## ETFA, Electron transfer flavoprotein subunit alpha, mitochondrial, Macaca fascicularis

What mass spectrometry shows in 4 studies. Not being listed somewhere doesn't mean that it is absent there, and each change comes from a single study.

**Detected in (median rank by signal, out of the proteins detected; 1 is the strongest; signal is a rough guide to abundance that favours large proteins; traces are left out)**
- sperm	no. 60 of 1500 (1 study)
- liver	no. 150 of 4300 (1 study)
- spinal cord	no. 610 of 5200 (1 study)
- cerebral cortex	no. 740 of 5300 (1 study)

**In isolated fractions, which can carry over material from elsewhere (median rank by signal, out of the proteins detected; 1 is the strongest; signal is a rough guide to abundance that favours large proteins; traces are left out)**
- cerebral cortex, synaptosomes	no. 210 of 7900 (1 study)